## Proteins co-purifying with FLAG-tagged wild-type POLR3B versus empty FLAG vector in riluzole-treated human HEK293 cells

Riluzole is an approved ALS drug that limits glutamate release and blocks sodium channels. It is being tested for repurposing against assembly defects of RNA polymerase III. HEK293 cells transiently expressing FLAG-tagged wild-type POLR3B or an empty FLAG vector were given 12.5 µM riluzole 4 h after transfection for 20 h, and anti-FLAG pull-downs were compared.

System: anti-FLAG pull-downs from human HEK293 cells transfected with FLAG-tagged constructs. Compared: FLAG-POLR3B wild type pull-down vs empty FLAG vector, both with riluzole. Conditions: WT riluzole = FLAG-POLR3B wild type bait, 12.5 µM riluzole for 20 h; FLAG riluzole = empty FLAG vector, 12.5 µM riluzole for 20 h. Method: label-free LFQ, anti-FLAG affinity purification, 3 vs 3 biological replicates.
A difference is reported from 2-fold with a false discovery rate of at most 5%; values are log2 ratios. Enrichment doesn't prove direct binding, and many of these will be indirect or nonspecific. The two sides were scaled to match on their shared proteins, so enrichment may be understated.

Of 466 proteins tested, 167 were enriched.

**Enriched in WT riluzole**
• DNA-directed RNA polymerase III subunit RPC2 (POLR3B) [+11.8, q=2e-06]
• DNA-directed RNA polymerases I and III subunit RPAC1 (POLR1C) [+8.6, q=2e-07]
• BAG family molecular chaperone regulator 2 (BAG2) [+8.3, q=6e-07]
• Multifunctional protein CAD (CAD) [+7.6, q=2e-06]
• 60 kDa heat shock protein, mitochondrial (HSPD1) [+6.8, q=2e-06]
• Stress-70 protein, mitochondrial (HSPA9) [+6.4, q=4e-07]
• Elongation factor Tu, mitochondrial (TUFM) [+6.4, q=1e-06]
• Heat shock cognate 71 kDa protein (HSPA8) [+5.9, q=2e-06]
• Heat shock 70 kDa protein 1B (HSPA1B/HSPA1A) [+5.7, q=2e-07]
• DnaJ homolog subfamily A member 1 (DNAJA1) [+5.3, q=9e-07]
• DnaJ homolog subfamily A member 2 (DNAJA2) [+5.0, q=2e-05]
• Tubulin alpha-1B chain (TUBA1B) [+5.0, q=2e-07]
• Tubulin beta-4B chain (TUBB4B) [+4.7, q=2e-07]
• Ribosomal protein eS27-like (RPS27L) [+4.6, q=1e-06]
• Tubulin beta chain (TUBB) [+4.6, q=9e-07]
• Tubulin beta-2B chain (TUBB2B) [+4.5, q=2e-07]
• Transcription intermediary factor 1-beta (TRIM28) [+4.5, q=5e-06]
• Tubulin alpha-1A chain (TUBA1A/TUBA3D/TUBA3C/…) [+4.3, q=0.0004]
• Reticulocalbin-2 (RCN2) [+3.6, q=1e-05]
• Heat shock protein HSP 90-beta (HSP90AB1) [+3.4, q=0.0002]
• Heat shock protein HSP 90-alpha (HSP90AA1) [+3.3, q=0.0002]
• Ubiquitin-ribosomal protein eS31 fusion protein (RPS27A/UBB/UBC) [+3.2, q=1e-06]
• Elongation factor 1-alpha 1 (EEF1A1/EEF1A1P5) [+3.1, q=3e-06]
• Small ribosomal subunit protein uS13 (RPS18) [+2.8, q=4e-05]
• Endoplasmic reticulum chaperone BiP (HSPA5) [+2.7, q=5e-05]
• Small ribosomal subunit protein uS3 (RPS3) [+2.6, q=7e-06]
• Heterogeneous nuclear ribonucleoprotein M (HNRNPM) [+2.3, q=0.0008]
• Small ribosomal subunit protein uS5 (RPS2) [+2.1, q=0.0008]
• 116 kDa U5 small nuclear ribonucleoprotein component (EFTUD2) [+2.1, q=0.0002]
• T-complex protein 1 subunit gamma (CCT3) [+1.9, q=0.0005]
• T-complex protein 1 subunit theta (CCT8) [+1.8, q=0.004]
• ATP synthase F(1) complex subunit alpha, mitochondrial (ATP5F1A) [+1.8, q=0.0002]
• Large ribosomal subunit protein uL4 (RPL4) [+1.8, q=0.001]
• ADP/ATP translocase 3 (SLC25A6) [+1.7, q=0.0004]
• T-complex protein 1 subunit beta (CCT2) [+1.6, q=0.02]
• Large ribosomal subunit protein eL13 (RPL13) [+1.6, q=0.0001]
• ADP/ATP translocase 2 (SLC25A5) [+1.6, q=0.0008]
• U5 small nuclear ribonucleoprotein 200 kDa helicase (SNRNP200) [+1.6, q=0.006]
• Pre-mRNA-processing factor 19 (PRPF19) [+1.5, q=0.0003]
• Large ribosomal subunit protein eL33 (RPL35A) [+1.5, q=0.001]
• Large ribosomal subunit protein eL28 (RPL28) [+1.5, q=0.0004]
• Large ribosomal subunit protein uL3 (RPL3) [+1.5, q=0.001]
• Large ribosomal subunit protein uL30 (RPL7) [+1.4, q=0.0006]
• Large ribosomal subunit protein uL14 (RPL23) [+1.4, q=0.0004]
• Heterogeneous nuclear ribonucleoprotein F (HNRNPF) [+1.4, q=0.0007]
• Nucleoside diphosphate kinase A (NME1) [+1.4, q=0.002]
• Large ribosomal subunit protein eL18 (RPL18) [+1.4, q=0.0003]
• T-complex protein 1 subunit epsilon (CCT5) [+1.3, q=0.03]
• Large ribosomal subunit protein eL20 (RPL18A) [+1.3, q=0.0006]
• Vimentin (VIM) [+1.3, q=0.004]
• Large ribosomal subunit protein uL2 (RPL8) [+1.3, q=0.003]
• ATP-dependent RNA helicase DDX39A (DDX39A) [+1.3, q=0.01]
• Large ribosomal subunit protein eL15 (RPL15) [+1.2, q=0.005]
• Small ribosomal subunit protein eS6 (RPS6) [+1.2, q=0.007]
• TBC1 domain family member 10B (TBC1D10B) [+1.2, q=0.03]
• Small ribosomal subunit protein eS10 (RPS10/RPS10P5) [+1.2, q=0.006]
• Small ribosomal subunit protein uS17 (RPS11) [+1.1, q=0.001]
• Bifunctional glutamate/proline--tRNA ligase (EPRS1) [+1.1, q=0.03]
• Small ribosomal subunit protein uS4 (RPS9) [+1.1, q=0.003]
• Large ribosomal subunit protein eL24 (RPL24) [+1.1, q=0.003]
• c-Myc-binding protein (MYCBP) [+1.1, q=0.03]
• Heterogeneous nuclear ribonucleoprotein H (HNRNPH1) [+1.1, q=0.001]
• Large ribosomal subunit protein uL16 (RPL10) [+1.0, q=0.03]

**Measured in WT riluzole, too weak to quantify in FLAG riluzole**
• Heat shock 70 kDa protein 6 (HSPA6) [3/3 replicates]
• DNA-directed RNA polymerases I and III subunit RPAC2 (POLR1D) [3/3 replicates]
• Tubulin alpha-1C chain (TUBA1C) [3/3 replicates]
• DNA-directed RNA polymerases I, II, and III subunit RPABC5 (POLR2L) [3/3 replicates]
• BAG family molecular chaperone regulator 5 (BAG5) [3/3 replicates]
• DNA-directed RNA polymerases I, II, and III subunit RPABC4 (POLR2K) [3/3 replicates]
• DNA-directed RNA polymerase III subunit RPC1 (POLR3A) [3/3 replicates]
• DNA-directed RNA polymerase III subunit RPC5 (POLR3E) [3/3 replicates]
• Probable E3 ubiquitin-protein ligase HERC1 (HERC1) [3/3 replicates]
• DNA-directed RNA polymerases I, II, and III subunit RPABC1 (POLR2E) [3/3 replicates]
• DNA-directed RNA polymerase III subunit RPC10 (POLR3K) [3/3 replicates]
• GPN-loop GTPase 1 (GPN1) [3/3 replicates]
• Stress-induced-phosphoprotein 1 (STIP1) [3/3 replicates]
• Small ribosomal subunit protein eS27 (RPS27) [3/3 replicates]
• Cancer-related nucleoside-triphosphatase (NTPCR) [3/3 replicates]
• Tubulin beta-6 chain (TUBB6) [3/3 replicates]
• E3 ubiquitin-protein ligase TRIM32 (TRIM32) [3/3 replicates]
• DNA-directed RNA polymerase III subunit RPC4 (POLR3D) [3/3 replicates]
• DNA-directed RNA polymerase III subunit RPC8 (POLR3H) [3/3 replicates]
• Mitochondrial import inner membrane translocase subunit TIM50 (TIMM50) [3/3 replicates]
• DnaJ homolog subfamily B member 4 (DNAJB4) [3/3 replicates]
• DNA-directed RNA polymerase III subunit RPC9 (CRCP) [3/3 replicates]
• E3 ubiquitin-protein ligase HECTD1 (HECTD1) [3/3 replicates]
• RuvB-like 2 (RUVBL2) [3/3 replicates]
• DnaJ homolog subfamily C member 7 (DNAJC7) [3/3 replicates]
• Polymerase delta-interacting protein 2 (POLDIP2) [3/3 replicates]
• Heat shock 70 kDa protein 1-like (HSPA1L) [3/3 replicates]
• DNA-directed RNA polymerase III subunit RPC3 (POLR3C) [3/3 replicates]
• Cell cycle and apoptosis regulator protein 2 (CCAR2) [3/3 replicates]
• Cathepsin B (CTSB) [3/3 replicates]
• E3 ubiquitin-protein ligase UBR5 (UBR5) [3/3 replicates]
• ADP-ribosylation factor 4 (ARF4) [3/3 replicates]
• DNA-directed RNA polymerase II subunit RPB2 (POLR2B) [3/3 replicates]
• DNA-directed RNA polymerase III subunit RPC6 (POLR3F) [3/3 replicates]
• DnaJ homolog subfamily A member 3, mitochondrial (DNAJA3) [3/3 replicates]
• ADP-ribosylation factor-like protein 1 (ARL1) [3/3 replicates]
• Serine/threonine-protein phosphatase PGAM5, mitochondrial (PGAM5) [3/3 replicates]
• ATP-dependent clpX-like chaperone, mitochondrial (CLPX) [3/3 replicates]
• E3 ubiquitin-protein ligase HUWE1 (HUWE1) [3/3 replicates]
• Cytoplasmic dynein 1 heavy chain 1 (DYNC1H1) [3/3 replicates]
• Reticulocalbin-1 (RCN1) [3/3 replicates]
• Schlafen family member 11 (SLFN11) [3/3 replicates]
• Cytochrome c oxidase subunit NDUFA4 (NDUFA4) [3/3 replicates]
• Histone-binding protein RBBP7 (RBBP7) [3/3 replicates]
• Pachytene checkpoint protein 2 homolog (TRIP13) [3/3 replicates]
• GPN-loop GTPase 3 (GPN3) [3/3 replicates]
• Tubulin beta-4A chain (TUBB4A) [3/3 replicates]
• Phenylalanine--tRNA ligase alpha subunit (FARSA) [3/3 replicates]
• E3 ubiquitin-protein ligase RNF126 (RNF126) [3/3 replicates]
• DnaJ homolog subfamily B member 1 (DNAJB1) [3/3 replicates]
• Calumenin (CALU) [3/3 replicates]
• Prefoldin subunit 2 (PFDN2) [3/3 replicates]
• Dynein axonemal assembly factor 10 (DNAAF10) [3/3 replicates]
• ATPase family AAA domain-containing protein 3A (ATAD3A) [3/3 replicates]
• YTH domain-containing family protein 2 (YTHDF2) [3/3 replicates]
• Serine/threonine-protein kinase A-Raf (ARAF) [3/3 replicates]
• Large ribosomal subunit protein eL27 (RPL27) [3/3 replicates]
• 26S proteasome non-ATPase regulatory subunit 3 (PSMD3) [3/3 replicates]
• Regulator of nonsense transcripts 1 (UPF1) [3/3 replicates]
• Structural maintenance of chromosomes protein 4 (SMC4) [3/3 replicates]
• HCLS1-associated protein X-1 (HAX1) [3/3 replicates]
• Mitochondrial import inner membrane translocase subunit Tim8 B (TIMM8B) [3/3 replicates]
• Immunoglobulin-binding protein 1 (IGBP1) [3/3 replicates]
• Serine/threonine-protein phosphatase 6 catalytic subunit (PPP6C) [3/3 replicates]
• ADP-ribosylation factor 1 (ARF1/ARF3) [3/3 replicates]
• Lon protease homolog, mitochondrial (LONP1) [3/3 replicates]
• ATP synthase F(1) complex subunit gamma, mitochondrial (ATP5F1C) [3/3 replicates]
• Unconventional prefoldin RPB5 interactor 1 (URI1) [3/3 replicates]
• Pre-mRNA-splicing factor SPF27 (BCAS2) [3/3 replicates]
• Histone deacetylase 1 (HDAC1) [3/3 replicates]
• S-phase kinase-associated protein 1 (SKP1) [3/3 replicates]
• DnaJ homolog subfamily B member 11 (DNAJB11) [3/3 replicates]
• NADH dehydrogenase [ubiquinone] iron-sulfur protein 3, mitochondrial (NDUFS3) [3/3 replicates]
• ASNSD1 upstream open reading frame protein (ASDURF) [3/3 replicates]
• Serine palmitoyltransferase 1 (SPTLC1) [3/3 replicates]
• THO complex subunit 4 (ALYREF) [3/3 replicates]
• Probable E3 ubiquitin-protein ligase HERC4 (HERC4) [3/3 replicates]
• ATP-dependent Clp protease proteolytic subunit, mitochondrial (CLPP) [3/3 replicates]
• Elongin-C (ELOC) [3/3 replicates]
• Sodium/potassium-transporting ATPase subunit alpha-1 (ATP1A1/ATP1A3) [3/3 replicates]
• E3 ubiquitin-protein ligase UBR4 (UBR4) [3/3 replicates]
• Structural maintenance of chromosomes protein 3 (SMC3) [3/3 replicates]
• Protein SEC13 homolog (SEC13) [3/3 replicates]
• 26S proteasome regulatory subunit 8 (PSMC5) [3/3 replicates]
• Stalled ribosome sensor GCN1 (GCN1) [3/3 replicates]
• Gem-associated protein 4 (GEMIN4) [3/3 replicates]
• Cytochrome c oxidase subunit 2 (MT-CO2) [3/3 replicates]
• Cyclin-dependent kinase 1 (CDK1) [3/3 replicates]
• p53 and DNA damage-regulated protein 1 (PDRG1) [3/3 replicates]
• Translocon-associated protein subunit delta (SSR4) [3/3 replicates]
• Large proline-rich protein BAG6 (BAG6) [3/3 replicates]
• Exportin-T (XPOT) [3/3 replicates]
• PIH1 domain-containing protein 1 (PIH1D1) [3/3 replicates]
• Matrin-3 (MATR3) [3/3 replicates]
• Probable ATP-dependent RNA helicase DDX20 (DDX20) [3/3 replicates]
• Melanoma-associated antigen D2 (MAGED2) [3/3 replicates]
• Rapamycin-insensitive companion of mTOR (RICTOR) [3/3 replicates]
• A-kinase anchor protein 8-like (AKAP8L) [3/3 replicates]
• RNA polymerase II-associated protein 3 (RPAP3) [3/3 replicates]
• Structural maintenance of chromosomes protein 2 (SMC2) [3/3 replicates]
• 45 kDa calcium-binding protein (SDF4) [3/3 replicates]
• Protein pelota homolog (PELO) [3/3 replicates]
• Structural maintenance of chromosomes protein 1A (SMC1A) [3/3 replicates]
• 26S proteasome regulatory subunit 7 (PSMC2) [3/3 replicates]

Beside the bait, many Pol III subunits co-purify: POLR1C, POLR1D, POLR3A, POLR3E, POLR3K and the shared subunits POLR2E, POLR2K and POLR2L. The assembly factor GPN1 and the PAQosome component PIH1D1 also appear, as do HSP70/HSP90 chaperones with BAG2, BAG5 and STIP1. Mitochondrial chaperones and tubulins probably reflect nonspecific binding to the overexpressed bait.